## Plasma metabolites in women with breast cancer compared with healthy women

Blood plasma was collected into EDTA tubes from women with breast cancer, at early or late stage, and from healthy women. Small molecules were extracted with methanol and measured by reversed-phase liquid chromatography with tandem mass spectrometry in positive ion mode. The study set out to find circulating metabolites that distinguish patients from healthy people.

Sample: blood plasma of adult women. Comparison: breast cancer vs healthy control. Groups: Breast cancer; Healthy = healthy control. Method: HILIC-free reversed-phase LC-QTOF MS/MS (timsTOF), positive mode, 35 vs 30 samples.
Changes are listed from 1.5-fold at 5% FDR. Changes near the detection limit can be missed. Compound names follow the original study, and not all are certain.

Of 130 compounds tested, 5 were higher and 2 lower in “Breast cancer” than in “Healthy”.

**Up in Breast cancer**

| Compound | Fold change | Consistent replicates |
| --- | --- | --- |
| Hypoxanthine | 2.2x | 28/32 |
| dGMP | 1.9x | 27/35 |
| Allantoic acid | 1.7x | 33/35 |
| 2-Phenylbutyric acid | 1.6x | 31/35 |
| Sphingosine | 1.6x | 32/35 |

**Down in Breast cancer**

| Name | Fold change | Consistent replicates |
| --- | --- | --- |
| 9-Methyluric acid | 1.7x | 27/33 |
| Arginine | 1.7x | 28/35 |

Hypoxanthine and allantoic acid, both products of purine breakdown and oxidation, are higher in the patients, while arginine is lower. Hypoxanthine in blood also rises when samples stand before processing, as red cells break down their nucleotides. Patients and controls may also differ in diet, medication and other factors besides the cancer itself.